# loco – Regulator of G-protein signaling loco, Drosophila melanogaster

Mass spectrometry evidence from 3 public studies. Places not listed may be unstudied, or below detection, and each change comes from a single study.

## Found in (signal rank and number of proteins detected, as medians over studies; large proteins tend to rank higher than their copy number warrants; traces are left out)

* S2R+ cells — no. 1600 of 4200 (1 study)
* prepupa — no. 3700 of 6900 (1 study)

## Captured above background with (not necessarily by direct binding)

* meta-loop anchor L34_A39 DNA vs control DNA pull-down [DNA pull-downs of in vitro assembled chromatin from Drosophila melanogaster embryo extract incubated with adult head nuclear extract]: 2.3x (n=3)